Bordetella pertussis gcvH – Glycine cleavage system H protein [Q7W0E4]

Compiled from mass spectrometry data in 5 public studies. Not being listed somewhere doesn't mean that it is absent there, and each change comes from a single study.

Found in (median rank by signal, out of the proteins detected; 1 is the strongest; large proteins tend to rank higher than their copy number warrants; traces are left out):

* cultured cells	rank 620 of 1500 (4 studies, 480 to 830)

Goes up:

* Bordetella pertussis Tohama I cells from batch bioreactor cultures in chemically defined Stainer-Scholte-derived medium | 18 h 45 min vs 12 h of batch culture | 2.3× (n=3)

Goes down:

* Bordetella pertussis Tohama I cultured in Steiner-Scholte medium | hfq deletion vs wild type, both in iron-depleted medium | 2.5× (n=4)
* Bordetella pertussis Tohama I cultured in Steiner-Scholte medium | iron-depleted vs iron-replete medium, hfq mutant | 2× (n=4)